**AMT, Aminomethyltransferase, Sus scrofa**

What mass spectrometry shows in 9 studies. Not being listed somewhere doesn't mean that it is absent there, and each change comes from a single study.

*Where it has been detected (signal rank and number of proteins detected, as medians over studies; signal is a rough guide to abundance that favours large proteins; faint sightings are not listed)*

  liver  rank 640 of 3700 (2 studies, 610 to 680)
  ileum  rank 910 of 3300 (1 study)
  right ventricle  rank 1200 of 5000 (1 study)
  jejunum  rank 1200 of 3500 (1 study)
  left ventricle  rank 1600 of 5000 (1 study)
  pancreas  rank 2100 of 6000 (1 study)
  left atrium  rank 2000 of 5200 (1 study)
  right atrium  rank 2000 of 5200 (1 study)
  distal colon  rank 1600 of 3200 (1 study)
  kidney  rank 1900 of 3300 (1 study)
  heart left ventricle  rank 2000 of 3500 (1 study)
  cecum  rank 2400 of 3500 (1 study)
  pancreatic ductal organoids  rank 3800 of 8300 (1 study)
  cerebral cortex  rank 3000 of 4600 (1 study)